## Metabolites identified in intestinal contents of germ-free mice

Germ-free mice are raised in isolators without any microorganisms, so their gut contents reflect host and dietary metabolism alone. In this study they served as the uncolonized reference group for mice each colonized with a single bacterial strain, and small intestine and colon contents were profiled by untargeted LC-MS/MS. Compounds were named by matching their fragmentation spectra to reference libraries.

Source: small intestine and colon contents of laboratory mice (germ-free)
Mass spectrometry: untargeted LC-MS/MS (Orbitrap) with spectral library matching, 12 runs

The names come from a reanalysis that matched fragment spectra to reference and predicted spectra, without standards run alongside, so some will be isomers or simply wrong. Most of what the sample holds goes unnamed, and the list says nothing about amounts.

Arginine — identified in 12 of 12 runs
pyroGlu-Pro — identified in 12 of 12 runs
Feruloylputrescine — identified in 11 of 12 runs
Glutamic acid — identified in 11 of 12 runs
Diferuloylputrescine — identified in 9 of 12 runs
Pyroglutamyl-Met — identified in 6 of 12 runs
Spermidine — identified in 6 of 12 runs
N6-Succinyladenosine — identified in 4 of 12 runs
Cholic acid — identified in 3 of 12 runs

Feruloylputrescine and diferuloylputrescine are hydroxycinnamic acid amides made by plants, so they most likely come from the plant-based chow rather than from the mouse. Cholic acid is a primary bile acid made by the liver. Without gut bacteria, bile acids are not deconjugated or converted to secondary bile acids.